# ybiB Uncharacterized protein YbiB, Escherichia coli

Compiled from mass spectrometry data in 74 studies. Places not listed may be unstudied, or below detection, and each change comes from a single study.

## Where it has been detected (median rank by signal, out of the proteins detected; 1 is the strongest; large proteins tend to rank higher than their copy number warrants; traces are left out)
cultured cells (Escherichia coli with Piromyces finnis) [#350 of 1600 (1 study)]
biofilm [#570 of 2100 (2 studies, 550 to 590)]
cultured cells (Escherichia coli with Escherichia phage hildybeyeler) [#620 of 2400 (1 study)]
cultured cells [#530 of 1700 (64 studies, middle half 410 to 670)]
adhered cells [#490 of 1000 (1 study)]
cultured cells (Escherichia coli with Eggerthella lenta) [#580 of 1300 (1 study)]
cultured cells (Escherichia coli with Escherichia virus T7) [#1000 of 2700 (1 study)]

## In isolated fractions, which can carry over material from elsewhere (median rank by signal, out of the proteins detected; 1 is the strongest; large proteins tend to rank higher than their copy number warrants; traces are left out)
culture medium (Escherichia phage lambda with Escherichia coli) [#350 of 1500 (1 study)]
cultured cells, soluble high molecular weight fraction [#420 of 1800 (1 study)]
cultured cells, soluble fraction [#460 of 2100 (1 study)]

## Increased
Escherichia coli K-12 DH5α cells grown in M9LB medium; early stationary phase vs exponential phase: 1.5-fold (n=3)
OOPS interphase (protein-RNA adducts) from UV-cross-linked Escherichia coli K-12 DH5α cells grown in M9LB medium; early stationary phase vs exponential phase: 1.3-fold (n=3)
human SNU-C5 colorectal cancer cells; EPEC-1 infection (2 h) vs uninfected: 7.8-fold (n=2)
human SNU-C5 colorectal cancer cells; EPEC-2 infection (2 h) vs uninfected: 5.8-fold (n=2)
human SNU-C5 colorectal cancer cells; EPEC-1 TirAA infection (2 h) vs uninfected: 8.8-fold (n=2)

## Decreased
Escherichia coli K-12 cells growing in LB; 90 min outgrowth vs stationary phase (0 min): 3-fold (n=2)
Escherichia coli K-12 MG1655 cells grown in Gutnick minimal medium and nitrogen-starved for 24 h; sdsR deletion vs wild type: 1.3-fold (n=3)
Escherichia coli K-12 MG1655 cells grown in Gutnick minimal medium and nitrogen-starved for 24 h; hfq deletion vs wild type: 1.3-fold (n=3)
Escherichia coli ATCC 25922 grown to early stationary phase in Mueller-Hinton broth; nitroxoline-resistant mutant M10 vs wild type: 1.7-fold (n=4)
Escherichia coli ATCC 25922 cultures in LB medium; recA deletion vs wild type, both treated with ciprofloxacin: 1.5-fold (n=6)
Escherichia coli clinical isolate FI10 cultures in LB medium; recA deletion vs wild type, both treated with ciprofloxacin: 1.7-fold (n=6)
Escherichia coli cells grown in M9 minimal medium; glucose plus casamino acids vs glucose only, strain LY177: 1.6-fold (n=3)

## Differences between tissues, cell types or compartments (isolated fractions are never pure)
Escherichia coli K-12 MG1655 cells grown in LB to early stationary phase; Tris/Triton X-100-soluble fraction vs Tris-soluble fraction: quantified only in Tris-soluble (n=3)
Escherichia coli cultured cells; outer membrane vesicles vs parent whole bacteria: 12-fold lower (n=3)